# PP_1793, Glycosyl transferase, group 2 family protein, Pseudomonas putida

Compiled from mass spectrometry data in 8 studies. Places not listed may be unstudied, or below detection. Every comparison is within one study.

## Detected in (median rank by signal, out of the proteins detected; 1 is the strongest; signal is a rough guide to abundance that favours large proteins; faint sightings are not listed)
cultured cells  rank 1300 of 2200 (5 studies, 1100 to 1500)

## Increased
engineered Pseudomonas putida KT2440 strain grown in M9 minimal medium | p-coumarate added to D-alanine and L-malate vs D-alanine and L-malate alone | quantified only in pCA + ala + mal (n=3)
Pseudomonas putida KT2440 cells | 0.5 uM PQQ vs DMSO, start-phase culture | 2.6x (n=4)
Pseudomonas putida KT2440 cells | 50 uM PQQ vs DMSO, start-phase culture | 3.6x (n=4)

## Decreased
Pseudomonas putida KT2440 engineered strain 2595 | 24 h vs 8 h in deepwell plates | quantified only in deepwell 8 h (n=3)
Pseudomonas putida KT2440 engineered strain 2595 | 48 h vs 8 h in deepwell plates | quantified only in deepwell 8 h (n=3)
Pseudomonas putida KT2440 engineered strain 2595 | 24 h vs 8 h in tubes | quantified only in tube 8 h (n=3)
Pseudomonas putida KT2440 engineered strain 2595 | 48 h vs 8 h in tubes | quantified only in tube 8 h (n=3)
genome-reduced Pseudomonas putida KT2440 SEM1.4 cells grown on acetate minimal medium | acetate-evolved clone vs parental strain, both grown in 100 mM acetate | quantified only in Parental (n=4)
genome-reduced Pseudomonas putida KT2440 SEM1.4 cells grown on acetate minimal medium | gacA E197K and fabB L77P double mutant vs parental strain, both grown in 100 mM acetate | quantified only in Parental (n=4)

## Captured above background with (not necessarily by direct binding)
Pseudomonas putida KT2440 cells labeled in situ and enriched on streptavidin | PQQ2 probe vs native PQQ | 2.6x (n=4)
Pseudomonas putida KT2440 cells labeled in situ and enriched on streptavidin | PQQ4 probe vs native PQQ | 2.5x (n=4)